## Gallus gallus LUM, Lumican

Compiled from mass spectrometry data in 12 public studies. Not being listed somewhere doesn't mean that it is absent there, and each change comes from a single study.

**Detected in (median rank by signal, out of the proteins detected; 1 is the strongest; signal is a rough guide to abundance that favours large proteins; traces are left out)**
* blood plasma; rank 44 of 410 (2 studies, 33 to 56)
* breast muscle; rank 140 of 840 (2 studies, 96 to 190)
* skeletal muscle; rank 260 of 1000 (1 study)
* liver; rank 940 of 5300 (1 study)
* bursa of Fabricius (Gallus gallus with Reticuloendotheliosis virus); rank 1100 of 5600 (1 study)
* upper beak epithelium; rank 640 of 1500 (1 study)
* egg tooth; rank 690 of 1400 (1 study)
* brain; rank 1500 of 6300 (1 study)
* embryonic fibroblasts; rank 1600 of 2300 (1 study)

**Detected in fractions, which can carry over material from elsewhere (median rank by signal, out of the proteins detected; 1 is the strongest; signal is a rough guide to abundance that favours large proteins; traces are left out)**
* pectoralis major muscle, sarcoplasmic reticulum; rank 400 of 1700 (1 study)

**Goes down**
* severe necrotic enteritis vs control — blood plasma of broiler chickens — 1.7-fold (n=9)

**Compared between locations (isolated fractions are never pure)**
* migrasomes (collagen) vs cell body — Gallus gallus embryo cells — 1.7-fold higher (n=3)